**UBE2H, E2 ubiquitin-conjugating enzyme in Sus scrofa [A0A287AB80]**

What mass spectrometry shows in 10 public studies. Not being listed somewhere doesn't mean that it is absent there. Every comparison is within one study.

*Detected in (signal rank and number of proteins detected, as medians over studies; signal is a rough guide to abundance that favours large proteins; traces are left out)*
* granulosa cells  no. 1600 of 3100 (1 study)
* lung  no. 2700 of 6100 (1 study)
* pancreatic ductal organoids  no. 3300 of 8300 (1 study)
* liver  no. 2800 of 5600 (1 study)
* pancreas  no. 3200 of 6500 (2 studies, 2700 to 3700)
* longissimus dorsi muscle  no. 3000 of 5100 (1 study)
* lung  no. 2900 of 4600 (1 study)
* anterior pituitary cells  no. 3500 of 6400 (1 study)
* left atrium  no. 3300 of 5200 (1 study)
* right atrium  no. 3500 of 5200 (1 study)